LAT-Twin-Strep-tag versus untagged control pull-downs from unstimulated mouse CD4+ T cells

Primary CD4+ T cells from Cas9-expressing mice were edited so that the endogenous Lat gene carries a C-terminal Twin-Strep-tag. Edited cells were sorted and expanded long term in culture. LAT is a transmembrane adaptor that becomes tyrosine-phosphorylated after T cell receptor engagement and then recruits signalling proteins. Here, resting tagged cells and resting unedited cells grown the same way were lysed, and proteins were purified on Strep-Tactin beads and eluted with biotin.

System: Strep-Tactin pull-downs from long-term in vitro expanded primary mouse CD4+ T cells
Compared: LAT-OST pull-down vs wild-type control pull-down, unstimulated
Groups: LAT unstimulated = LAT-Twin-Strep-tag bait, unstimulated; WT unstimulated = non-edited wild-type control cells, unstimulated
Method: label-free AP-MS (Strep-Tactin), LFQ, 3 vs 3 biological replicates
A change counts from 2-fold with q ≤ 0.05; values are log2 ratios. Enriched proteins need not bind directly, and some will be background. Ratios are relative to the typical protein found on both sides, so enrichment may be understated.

Of 622 proteins compared, 1 was enriched.

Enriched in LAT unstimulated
{"Gene": "Lat", "Accession": "O54957", "Log2 ratio": "+10.0", "Consistent replicates": "3/3", "q": 0.001}

Without stimulation, LAT itself is the dominant specific protein, recovered at roughly a thousand-fold over the untagged control. RuvB-like 2 is only about two-fold higher and is a frequent low-level binder in affinity purifications, so it should not be read as a LAT partner.